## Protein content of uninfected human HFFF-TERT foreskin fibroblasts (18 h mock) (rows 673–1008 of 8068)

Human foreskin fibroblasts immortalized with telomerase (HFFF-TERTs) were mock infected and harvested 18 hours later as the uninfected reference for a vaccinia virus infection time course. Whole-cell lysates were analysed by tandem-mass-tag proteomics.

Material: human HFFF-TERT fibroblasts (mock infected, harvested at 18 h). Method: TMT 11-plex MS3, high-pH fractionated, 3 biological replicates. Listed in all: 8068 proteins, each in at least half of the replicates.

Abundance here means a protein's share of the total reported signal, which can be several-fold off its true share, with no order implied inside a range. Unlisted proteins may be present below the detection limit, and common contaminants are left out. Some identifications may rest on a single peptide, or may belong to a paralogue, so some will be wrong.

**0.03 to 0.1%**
{"gene_name": "ACO2", "protein_name": "Aconitate hydratase, mitochondrial"}
{"gene_name": "ANXA7", "protein_name": "Annexin A7"}
{"gene_name": "ARHGAP1", "protein_name": "Rho GTPase-activating protein 1"}
{"gene_name": "ASCC3", "protein_name": "Activating signal cointegrator 1 complex subunit 3"}
{"gene_name": "ATXN2L", "protein_name": "Ataxin-2-like protein"}
{"gene_name": "BTF3", "protein_name": "Transcription factor BTF3"}
{"gene_name": "CENPF", "protein_name": "Centromere protein F"}
{"gene_name": "CHD3", "protein_name": "Chromodomain-helicase-DNA-binding protein 3"}
{"gene_name": "DAB2", "protein_name": "Disabled homolog 2"}
{"gene_name": "DDX23", "protein_name": "Probable ATP-dependent RNA helicase DDX23"}
{"gene_name": "EPS15L1", "protein_name": "Epidermal growth factor receptor substrate 15-like 1"}
{"gene_name": "ERP29", "protein_name": "Endoplasmic reticulum resident protein 29"}
{"gene_name": "FBLIM1", "protein_name": "Filamin-binding LIM protein 1"}
{"gene_name": "GBP1", "protein_name": "Guanylate-binding protein 1"}
{"gene_name": "HDGFL2", "protein_name": "Hepatoma-derived growth factor-related protein 2"}
{"gene_name": "HK2", "protein_name": "Hexokinase-2"}
{"gene_name": "HNRNPDL", "protein_name": "Heterogeneous nuclear ribonucleoprotein D-like"}
{"gene_name": "LOXL2", "protein_name": "Lysyl oxidase homolog 2"}
{"gene_name": "MAP7D1", "protein_name": "MAP7 domain-containing protein 1"}
{"gene_name": "MARS1", "protein_name": "Methionine--tRNA ligase, cytoplasmic"}
{"gene_name": "METAP2", "protein_name": "Methionine aminopeptidase 2"}
{"gene_name": "MTHFD1L", "protein_name": "Monofunctional C1-tetrahydrofolate synthase, mitochondrial"}
{"gene_name": "MYCBP2", "protein_name": "E3 ubiquitin-protein ligase MYCBP2"}
{"gene_name": "NSFL1C", "protein_name": "NSFL1 cofactor p47"}
{"gene_name": "NUCB2", "protein_name": "Nucleobindin-2"}
{"gene_name": "PAK2", "protein_name": "Serine/threonine-protein kinase PAK 2"}
{"gene_name": "PDGFRB", "protein_name": "Platelet-derived growth factor receptor beta"}
{"gene_name": "PEAK1", "protein_name": "Inactive tyrosine-protein kinase PEAK1"}
{"gene_name": "PPA1", "protein_name": "Inorganic pyrophosphatase"}
{"gene_name": "PRPF3", "protein_name": "U4/U6 small nuclear ribonucleoprotein Prp3"}
{"gene_name": "PSAT1", "protein_name": "Phosphoserine aminotransferase"}
{"gene_name": "PSMA7", "protein_name": "Proteasome subunit alpha type-7"}
{"gene_name": "PSMC4", "protein_name": "26S proteasome regulatory subunit 6B"}
{"gene_name": "RAB3GAP1", "protein_name": "Rab3 GTPase-activating protein catalytic subunit"}
{"gene_name": "RABGAP1", "protein_name": "Rab GTPase-activating protein 1"}
{"gene_name": "RPL24", "protein_name": "Large ribosomal subunit protein eL24"}
{"gene_name": "RPL27", "protein_name": "Large ribosomal subunit protein eL27"}
{"gene_name": "RPL32", "protein_name": "Large ribosomal subunit protein eL32"}
{"gene_name": "RPN2", "protein_name": "Dolichyl-diphosphooligosaccharide--protein glycosyltransferase subunit 2"}
{"gene_name": "RPS7", "protein_name": "Small ribosomal subunit protein eS7"}
{"gene_name": "RSU1", "protein_name": "Ras suppressor protein 1"}
{"gene_name": "S100A11", "protein_name": "Protein S100-A11"}
{"gene_name": "SACS", "protein_name": "Sacsin"}
{"gene_name": "SEC63", "protein_name": "Translocation protein SEC63 homolog"}
{"gene_name": "SKIC3", "protein_name": "Superkiller complex protein 3"}
{"gene_name": "SKP1", "protein_name": "S-phase kinase-associated protein 1"}
{"gene_name": "TMX3", "protein_name": "Protein disulfide-isomerase TMX3"}
{"gene_name": "TRIOBP", "protein_name": "TRIO and F-actin-binding protein"}
{"gene_name": "UBA2", "protein_name": "SUMO-activating enzyme subunit 2"}
{"gene_name": "UBE2O", "protein_name": "(E3-independent) E2 ubiquitin-conjugating enzyme"}
{"gene_name": "UBTF", "protein_name": "Nucleolar transcription factor 1"}
{"gene_name": "YBX1", "protein_name": "Y-box-binding protein 1"}

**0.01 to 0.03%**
{"gene": "ACACA", "description": "Acetyl-CoA carboxylase 1"}
{"gene": "ACAT1", "description": "Acetyl-CoA acetyltransferase, mitochondrial"}
{"gene": "ACOT7", "description": "Cytosolic acyl coenzyme A thioester hydrolase"}
{"gene": "ADSL", "description": "Adenylosuccinate lyase"}
{"gene": "AHSA1", "description": "Activator of 90 kDa heat shock protein ATPase homolog 1"}
{"gene": "AIMP1", "description": "Aminoacyl tRNA synthase complex-interacting multifunctional protein 1"}
{"gene": "AK2", "description": "Adenylate kinase 2, mitochondrial"}
{"gene": "AKR1A1", "description": "Aldo-keto reductase family 1 member A1"}
{"gene": "ALDH9A1", "description": "4-trimethylaminobutyraldehyde dehydrogenase"}
{"gene": "ALYREF", "description": "THO complex subunit 4"}
{"gene": "ANXA11", "description": "Annexin A11"}
{"gene": "AP1G1", "description": "AP-1 complex subunit gamma-1"}
{"gene": "AP2M1", "description": "AP-2 complex subunit mu"}
{"gene": "APPL2", "description": "DCC-interacting protein 13-beta"}
{"gene": "ARHGAP17", "description": "Rho GTPase-activating protein 17"}
{"gene": "ARID1A", "description": "AT-rich interactive domain-containing protein 1A"}
{"gene": "ARPC1A", "description": "Actin-related protein 2/3 complex subunit 1A"}
{"gene": "ARPC1B", "description": "Actin-related protein 2/3 complex subunit 1B"}
{"gene": "ARPC5", "description": "Actin-related protein 2/3 complex subunit 5"}
{"gene": "ATAD3B", "description": "ATPase family AAA domain-containing protein 3B"}
{"gene": "ATP13A1", "description": "Endoplasmic reticulum transmembrane helix translocase"}
{"gene": "ATP5F1C", "description": "ATP synthase F(1) complex subunit gamma, mitochondrial"}
{"gene": "ATP6V1A", "description": "V-type proton ATPase catalytic subunit A"}
{"gene": "ATP6V1B2", "description": "V-type proton ATPase subunit B, brain isoform"}
{"gene": "ATRX", "description": "Transcriptional regulator ATRX"}
{"gene": "ATXN2", "description": "Ataxin-2"}
{"gene": "BAG3", "description": "BAG family molecular chaperone regulator 3"}
{"gene": "BIRC6", "description": "Dual E2 ubiquitin-conjugating enzyme/E3 ubiquitin-protein ligase BIRC6"}
{"gene": "CAPNS1", "description": "Calpain small subunit 1"}
{"gene": "CAPRIN1", "description": "Caprin-1"}
{"gene": "CAPZA1", "description": "F-actin-capping protein subunit alpha-1"}
{"gene": "CCAR1", "description": "Cell division cycle and apoptosis regulator protein 1"}
{"gene": "CCDC88A", "description": "Girdin"}
{"gene": "CDC42BPA", "description": "Serine/threonine-protein kinase MRCK alpha"}
{"gene": "CDC5L", "description": "Cell division cycle 5-like protein"}
{"gene": "CDH2", "description": "Cadherin-2"}
{"gene": "CHMP4B", "description": "Charged multivesicular body protein 4b"}
{"gene": "CLIP2", "description": "CAP-Gly domain-containing linker protein 2"}
{"gene": "CMPK1", "description": "UMP-CMP kinase"}
{"gene": "CNDP2", "description": "Cytosolic non-specific dipeptidase"}
{"gene": "COLGALT1", "description": "Procollagen galactosyltransferase 1"}
{"gene": "COPS3", "description": "COP9 signalosome complex subunit 3"}
{"gene": "COPS4", "description": "COP9 signalosome complex subunit 4"}
{"gene": "COTL1", "description": "Coactosin-like protein"}
{"gene": "CPNE1", "description": "Copine-1"}
{"gene": "CRABP2", "description": "Cellular retinoic acid-binding protein 2"}
{"gene": "CRTAP", "description": "Cartilage-associated protein"}
{"gene": "CRYBG1", "description": "Beta/gamma crystallin domain-containing protein 1"}
{"gene": "CS", "description": "Citrate synthase, mitochondrial"}
{"gene": "CTPS1", "description": "CTP synthase 1"}
{"gene": "CTSB", "description": "Cathepsin B"}
{"gene": "CUL1", "description": "Cullin-1"}
{"gene": "CUL3", "description": "Cullin-3"}
{"gene": "CUX1", "description": "Homeobox protein cut-like 1"}
{"gene": "DBNL", "description": "Drebrin-like protein"}
{"gene": "DDX18", "description": "ATP-dependent RNA helicase DDX18"}
{"gene": "DDX19B", "description": "ATP-dependent RNA helicase DDX19B"}
{"gene": "DDX24", "description": "ATP-dependent RNA helicase DDX24"}
{"gene": "DDX27", "description": "Probable ATP-dependent RNA helicase DDX27"}
{"gene": "DIDO1", "description": "Death-inducer obliterator 1"}
{"gene": "DNAJA2", "description": "DnaJ homolog subfamily A member 2"}
{"gene": "DNAJC3", "description": "DnaJ homolog subfamily C member 3"}
{"gene": "DOCK11", "description": "Dedicator of cytokinesis protein 11"}
{"gene": "DPP3", "description": "Dipeptidyl peptidase 3"}
{"gene": "DYNC1I2", "description": "Cytoplasmic dynein 1 intermediate chain 2"}
{"gene": "EGFR", "description": "Epidermal growth factor receptor"}
{"gene": "EHBP1", "description": "EH domain-binding protein 1"}
{"gene": "EHD1", "description": "EH domain-containing protein 1"}
{"gene": "EHD4", "description": "EH domain-containing protein 4"}
{"gene": "EIF2A", "description": "Eukaryotic translation initiation factor 2A"}
{"gene": "EIF3E", "description": "Eukaryotic translation initiation factor 3 subunit E"}
{"gene": "EIF3H", "description": "Eukaryotic translation initiation factor 3 subunit H"}
{"gene": "EIF3I", "description": "Eukaryotic translation initiation factor 3 subunit I"}
{"gene": "EIF3J", "description": "Eukaryotic translation initiation factor 3 subunit J"}
{"gene": "EIF4G3", "description": "Eukaryotic translation initiation factor 4 gamma 3"}
{"gene": "EMILIN1", "description": "EMILIN-1"}
{"gene": "ENAH", "description": "Protein enabled homolog"}
{"gene": "ENO3", "description": "Beta-enolase"}
{"gene": "EPHA2", "description": "Ephrin type-A receptor 2"}
{"gene": "EPS15", "description": "Epidermal growth factor receptor substrate 15"}
{"gene": "EPS8", "description": "Epidermal growth factor receptor kinase substrate 8"}
{"gene": "ERLIN1", "description": "Erlin-1"}
{"gene": "ESD", "description": "S-formylglutathione hydrolase"}
{"gene": "ETFA", "description": "Electron transfer flavoprotein subunit alpha, mitochondrial"}
{"gene": "EXOSC10", "description": "Exosome complex component 10"}
{"gene": "FARSB", "description": "Phenylalanine--tRNA ligase beta subunit"}
{"gene": "FBL", "description": "rRNA 2'-O-methyltransferase fibrillarin"}
{"gene": "FILIP1L", "description": "Filamin A-interacting protein 1-like"}
{"gene": "FKBP15", "description": "FK506-binding protein 15"}
{"gene": "FUBP3", "description": "Far upstream element-binding protein 3"}
{"gene": "FXR1", "description": "RNA-binding protein FXR1"}
{"gene": "FYCO1", "description": "FYVE and coiled-coil domain-containing protein 1"}
{"gene": "G3BP1", "description": "Ras GTPase-activating protein-binding protein 1"}
{"gene": "GALNT2", "description": "Polypeptide N-acetylgalactosaminyltransferase 2"}
{"gene": "GBF1", "description": "Golgi-specific brefeldin A-resistance guanine nucleotide exchange factor 1"}
{"gene": "GCC2", "description": "GRIP and coiled-coil domain-containing protein 2"}
{"gene": "GEMIN5", "description": "Gem-associated protein 5"}
{"gene": "GOLGA2", "description": "Golgin subfamily A member 2"}
{"gene": "GOPC", "description": "Golgi-associated PDZ and coiled-coil motif-containing protein"}
{"gene": "GOT2", "description": "Aspartate aminotransferase, mitochondrial"}
{"gene": "GPD2", "description": "Glycerol-3-phosphate dehydrogenase, mitochondrial"}
{"gene": "GREM1", "description": "Gremlin-1"}
{"gene": "GSTO1", "description": "Glutathione S-transferase omega-1"}
{"gene": "H1-3", "description": "Histone H1.3"}
{"gene": "H2BC20P", "description": "Putative histone H2B type 2-C"}
{"gene": "HARS1", "description": "Histidine--tRNA ligase, cytoplasmic"}
{"gene": "HBS1L", "description": "HBS1-like protein"}
{"gene": "HEATR1", "description": "HEAT repeat-containing protein 1"}
{"gene": "HMGB2", "description": "High mobility group protein B2"}
{"gene": "HMGCS1", "description": "Hydroxymethylglutaryl-CoA synthase, cytoplasmic"}
{"gene": "HNRNPAB", "description": "Heterogeneous nuclear ribonucleoprotein A/B"}
{"gene": "HNRNPF", "description": "Heterogeneous nuclear ribonucleoprotein F"}
{"gene": "HSPE1", "description": "10 kDa heat shock protein, mitochondrial"}
{"gene": "HTATSF1", "description": "17S U2 SnRNP complex component HTATSF1"}
{"gene": "IARS2", "description": "Isoleucine--tRNA ligase, mitochondrial"}
{"gene": "IDE", "description": "Insulin-degrading enzyme"}
{"gene": "IGF2BP2", "description": "Insulin-like growth factor 2 mRNA-binding protein 2"}
{"gene": "IGFBP7", "description": "Insulin-like growth factor-binding protein 7"}
{"gene": "INF2", "description": "Inverted formin-2"}
{"gene": "IPO7", "description": "Importin-7"}
{"gene": "IQGAP3", "description": "Ras GTPase-activating-like protein IQGAP3"}
{"gene": "ITPR3", "description": "Inositol 1,4,5-trisphosphate-gated calcium channel ITPR3"}
{"gene": "ITSN1", "description": "Intersectin-1"}
{"gene": "KDM3B", "description": "Lysine-specific demethylase 3B"}
{"gene": "KHDRBS1", "description": "KH domain-containing, RNA-binding, signal transduction-associated protein 1"}
{"gene": "KIAA1217", "description": "Sickle tail protein homolog"}
{"gene": "KIF15", "description": "Kinesin-like protein KIF15"}
{"gene": "KIF4A", "description": "Chromosome-associated kinesin KIF4A"}
{"gene": "LIMS1", "description": "LIM and senescent cell antigen-like-containing domain protein 1"}
{"gene": "LMAN1", "description": "Protein ERGIC-53"}
{"gene": "LRRC59", "description": "Leucine-rich repeat-containing protein 59"}
{"gene": "LUC7L2", "description": "Putative RNA-binding protein Luc7-like 2"}
{"gene": "MACROH2A1", "description": "Core histone macro-H2A.1"}
{"gene": "MANF", "description": "Mesencephalic astrocyte-derived neurotrophic factor"}
{"gene": "MAPRE1", "description": "Microtubule-associated protein RP/EB family member 1"}
{"gene": "MCAM", "description": "Cell surface glycoprotein MUC18"}
{"gene": "MDC1", "description": "Mediator of DNA damage checkpoint protein 1"}
{"gene": "MLEC", "description": "Malectin"}
{"gene": "MRC2", "description": "C-type mannose receptor 2"}
{"gene": "MRE11", "description": "Double-strand break repair protein MRE11"}
{"gene": "MSH2", "description": "DNA mismatch repair protein Msh2"}
{"gene": "MTA2", "description": "Metastasis-associated protein MTA2"}
{"gene": "MTOR", "description": "Serine/threonine-protein kinase mTOR"}
{"gene": "MYO1E", "description": "Unconventional myosin-Ie"}
{"gene": "MYO5A", "description": "Unconventional myosin-Va"}
{"gene": "NAMPT", "description": "Nicotinamide phosphoribosyltransferase"}
{"gene": "NAT10", "description": "RNA cytidine acetyltransferase"}
{"gene": "NCAPD2", "description": "Condensin complex subunit 1"}
{"gene": "NCKAP1", "description": "Nck-associated protein 1"}
{"gene": "NCOR2", "description": "Nuclear receptor corepressor 2"}
{"gene": "NEK9", "description": "Serine/threonine-protein kinase Nek9"}
{"gene": "NEMF", "description": "Ribosome quality control complex subunit NEMF"}
{"gene": "NNMT", "description": "Nicotinamide N-methyltransferase"}
{"gene": "NOP56", "description": "Nucleolar protein 56"}
{"gene": "NOP58", "description": "Nucleolar protein 58"}
{"gene": "NT5E", "description": "5'-nucleotidase"}
{"gene": "NUCB1", "description": "Nucleobindin-1"}
{"gene": "NUP133", "description": "Nuclear pore complex protein Nup133"}
{"gene": "OGDH", "description": "2-oxoglutarate dehydrogenase complex component E1"}
{"gene": "OGT", "description": "UDP-N-acetylglucosamine--peptide N-acetylglucosaminyltransferase 110 kDa subunit"}
{"gene": "P3H1", "description": "Prolyl 3-hydroxylase 1"}
{"gene": "PAFAH1B1", "description": "Platelet-activating factor acetylhydrolase IB subunit beta"}
{"gene": "PAICS", "description": "Bifunctional phosphoribosylaminoimidazole carboxylase/phosphoribosylaminoimidazole succinocarboxamide synthetase"}
{"gene": "PAPSS1", "description": "Bifunctional 3'-phosphoadenosine 5'-phosphosulfate synthase 1"}
{"gene": "PARP4", "description": "Protein mono-ADP-ribosyltransferase PARP4"}
{"gene": "PCBP1", "description": "Poly(rC)-binding protein 1"}
{"gene": "PCBP2", "description": "Poly(rC)-binding protein 2"}
{"gene": "PCMT1", "description": "Protein-L-isoaspartate(D-aspartate) O-methyltransferase"}
{"gene": "PDIA6", "description": "Protein disulfide-isomerase A6"}
{"gene": "PDLIM4", "description": "PDZ and LIM domain protein 4"}
{"gene": "PDS5A", "description": "Sister chromatid cohesion protein PDS5 homolog A"}
{"gene": "PFKM", "description": "ATP-dependent 6-phosphofructokinase, muscle type"}
{"gene": "PGK2", "description": "Phosphoglycerate kinase 2"}
{"gene": "PGM2", "description": "Phosphopentomutase"}
{"gene": "PHB1", "description": "Prohibitin 1"}
{"gene": "PHB2", "description": "Prohibitin-2"}
{"gene": "PHF3", "description": "PHD finger protein 3"}
{"gene": "PHLDB1", "description": "Pleckstrin homology-like domain family B member 1"}
{"gene": "PICALM", "description": "Phosphatidylinositol-binding clathrin assembly protein"}
{"gene": "PITPNB", "description": "Phosphatidylinositol transfer protein beta isoform"}
{"gene": "PLOD3", "description": "Multifunctional procollagen lysine hydroxylase and glycosyltransferase LH3"}
{"gene": "POLR2B", "description": "DNA-directed RNA polymerase II subunit RPB2"}
{"gene": "PPM1G", "description": "Protein phosphatase 1G"}
{"gene": "PPME1", "description": "Protein phosphatase methylesterase 1"}
{"gene": "PPP1R18", "description": "Phostensin"}
{"gene": "PRDX2", "description": "Peroxiredoxin-2"}
{"gene": "PRKCA", "description": "Protein kinase C alpha type"}
{"gene": "PRRC2A", "description": "Protein PRRC2A"}
{"gene": "PSMA4", "description": "Proteasome subunit alpha type-4"}
{"gene": "PSMB7", "description": "Proteasome subunit beta type-7"}
{"gene": "PSMC6", "description": "26S proteasome regulatory subunit 10B"}
{"gene": "PSME2", "description": "Proteasome activator complex subunit 2"}
{"gene": "PTMS", "description": "Parathymosin"}
{"gene": "PTPN11", "description": "Tyrosine-protein phosphatase non-receptor type 11"}
{"gene": "PTPN13", "description": "Tyrosine-protein phosphatase non-receptor type 13"}
{"gene": "PTPN23", "description": "Tyrosine-protein phosphatase non-receptor type 23"}
{"gene": "PXDN", "description": "Peroxidasin homolog"}
{"gene": "PXN", "description": "Paxillin"}
{"gene": "PYGL", "description": "Glycogen phosphorylase, liver form"}
{"gene": "RABEP1", "description": "Rab GTPase-binding effector protein 1"}
{"gene": "RALY", "description": "RNA-binding protein Raly"}
{"gene": "RAN", "description": "GTP-binding nuclear protein Ran"}
{"gene": "RANGAP1", "description": "Ran GTPase-activating protein 1"}
{"gene": "RAP1GDS1", "description": "Rap1 GTPase-GDP dissociation stimulator 1"}
{"gene": "RBBP7", "description": "Histone-binding protein RBBP7"}
{"gene": "RBM14", "description": "RNA-binding protein 14"}
{"gene": "RBM28", "description": "RNA-binding protein 28"}
{"gene": "RCC2", "description": "Protein RCC2"}
{"gene": "RNF20", "description": "E3 ubiquitin-protein ligase BRE1A"}
{"gene": "RNH1", "description": "Ribonuclease inhibitor"}
{"gene": "RNPEP", "description": "Aminopeptidase B"}
{"gene": "RO60", "description": "RNA-binding protein RO60"}
{"gene": "RPA1", "description": "Replication protein A 70 kDa DNA-binding subunit"}
{"gene": "RPL18", "description": "Large ribosomal subunit protein eL18"}
{"gene": "RPL30", "description": "Large ribosomal subunit protein eL30"}
{"gene": "RPLP2", "description": "Large ribosomal subunit protein P2"}
{"gene": "RPS12", "description": "Small ribosomal subunit protein eS12"}
{"gene": "RPS13", "description": "Small ribosomal subunit protein uS15"}
{"gene": "RPS18", "description": "Small ribosomal subunit protein uS13"}
{"gene": "RPS19", "description": "Small ribosomal subunit protein eS19"}
{"gene": "RPS23", "description": "Small ribosomal subunit protein uS12"}
{"gene": "RPS4X", "description": "Small ribosomal subunit protein eS4, X isoform"}
{"gene": "RPS8", "description": "Small ribosomal subunit protein eS8"}
{"gene": "RPSA", "description": "Small ribosomal subunit protein uS2"}
{"gene": "RSF1", "description": "Remodeling and spacing factor 1"}
{"gene": "RTN4", "description": "Reticulon-4"}
{"gene": "RUVBL1", "description": "RuvB-like 1"}
{"gene": "SAFB", "description": "Scaffold attachment factor B1"}
{"gene": "SART3", "description": "Spliceosome associated factor 3, U4/U6 recycling protein"}
{"gene": "SCRN1", "description": "Secernin-1"}
{"gene": "SEC16A", "description": "Protein transport protein Sec16A"}
{"gene": "SEPTIN11", "description": "Septin-11"}
{"gene": "SEPTIN8", "description": "Septin-8"}
{"gene": "SH3GL1", "description": "Endophilin-A2"}
{"gene": "SH3PXD2B", "description": "SH3 and PX domain-containing protein 2B"}
{"gene": "SHROOM3", "description": "Protein Shroom3"}
{"gene": "SLC25A24", "description": "Mitochondrial adenyl nucleotide antiporter SLC25A24"}
{"gene": "SLC25A3", "description": "Solute carrier family 25 member 3"}
{"gene": "SLTM", "description": "SAFB-like transcription modulator"}
{"gene": "SMARCA5", "description": "SWI/SNF-related matrix-associated actin-dependent regulator of chromatin subfamily A member 5"}
{"gene": "SMARCC1", "description": "SWI/SNF complex subunit SMARCC1"}
{"gene": "SNRNP70", "description": "U1 small nuclear ribonucleoprotein 70 kDa"}
{"gene": "SNRPD2", "description": "Small nuclear ribonucleoprotein Sm D2"}
{"gene": "SNW1", "description": "SNW domain-containing protein 1"}
{"gene": "SNX9", "description": "Sorting nexin-9"}
{"gene": "SRP14", "description": "Signal recognition particle 14 kDa protein"}
{"gene": "SRPRA", "description": "Signal recognition particle receptor subunit alpha"}
{"gene": "SRSF1", "description": "Serine/arginine-rich splicing factor 1"}
{"gene": "STRAP", "description": "Serine-threonine kinase receptor-associated protein"}
{"gene": "STT3A", "description": "Dolichyl-diphosphooligosaccharide--protein glycosyltransferase subunit STT3A"}
{"gene": "SUB1", "description": "Activated RNA polymerase II transcriptional coactivator p15"}
{"gene": "SUCLA2", "description": "Succinate--CoA ligase [ADP-forming] subunit beta, mitochondrial"}
{"gene": "SUGT1", "description": "Protein SGT1 homolog"}
{"gene": "SUPT5H", "description": "Transcription elongation factor SPT5"}
{"gene": "SVIL", "description": "Supervillin"}
{"gene": "SYNE3", "description": "Nesprin-3"}
{"gene": "TACC1", "description": "Transforming acidic coiled-coil-containing protein 1"}
{"gene": "TAF15", "description": "TATA-binding protein-associated factor 2N"}
{"gene": "TFG", "description": "Protein TFG"}
{"gene": "TGFB1I1", "description": "Transforming growth factor beta-1-induced transcript 1 protein"}
{"gene": "TGOLN2", "description": "Trans-Golgi network integral membrane protein 2"}
{"gene": "TMED10", "description": "Transmembrane emp24 domain-containing protein 10"}
{"gene": "TMOD3", "description": "Tropomodulin-3"}
{"gene": "TOR1AIP1", "description": "Torsin-1A-interacting protein 1"}
{"gene": "TPD52L2", "description": "Tumor protein D54"}
{"gene": "TRIM25", "description": "E3 ubiquitin/ISG15 ligase TRIM25"}
{"gene": "TRIP12", "description": "E3 ubiquitin-protein ligase TRIP12"}
{"gene": "TUBA1C", "description": "Tubulin alpha-1C chain"}
{"gene": "TUBB", "description": "Tubulin beta chain"}
{"gene": "TWF1", "description": "Twinfilin-1"}
{"gene": "TXLNA", "description": "Alpha-taxilin"}
{"gene": "TXNL1", "description": "Thioredoxin-like protein 1"}
{"gene": "U2SURP", "description": "U2 snRNP-associated SURP motif-containing protein"}
{"gene": "UBE2N", "description": "Ubiquitin-conjugating enzyme E2 N"}
{"gene": "UFL1", "description": "E3 UFM1-protein ligase 1"}
{"gene": "USP47", "description": "Ubiquitin carboxyl-terminal hydrolase 47"}
{"gene": "UTP20", "description": "Small subunit processome component 20 homolog"}
{"gene": "VAT1", "description": "Synaptic vesicle membrane protein VAT-1 homolog"}
{"gene": "WASHC5", "description": "WASH complex subunit 5"}
{"gene": "WNK1", "description": "Serine/threonine-protein kinase WNK1"}
{"gene": "XPNPEP1", "description": "Xaa-Pro aminopeptidase 1"}
{"gene": "YWHAB", "description": "14-3-3 protein beta/alpha"}
{"gene": "ZC3HAV1", "description": "Zinc finger CCCH-type antiviral protein 1"}
{"gene": "ZFR", "description": "Zinc finger RNA-binding protein"}